**Threonyl-tRNA synthetase-like 2 (Tarsl2), Rattus norvegicus**

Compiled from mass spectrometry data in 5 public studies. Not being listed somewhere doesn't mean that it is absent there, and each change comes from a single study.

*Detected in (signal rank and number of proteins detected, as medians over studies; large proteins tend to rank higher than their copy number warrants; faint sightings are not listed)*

  cardiomyocytes: #1700 of 5500 (1 study)
  left ventricle: #1900 of 5400 (1 study)
  right ventricle: #2100 of 5300 (1 study)
  left atrium: #2300 of 5600 (1 study)
  right atrium: #2500 of 5700 (1 study)
  oligodendrocyte precursor cells: #2300 of 3400 (1 study)
  heart primordium: #3900 of 7200 (1 study)

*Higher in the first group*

  3 days of differentiation vs undifferentiated myoblasts — membrane-enriched fraction of rat L6 myoblast cell line differentiated into myotubes — 1.3× (n=3)
  7-day myotubes vs undifferentiated myoblasts — membrane-enriched fraction of rat L6 myoblast cell line differentiated into myotubes — 1.8× (n=3)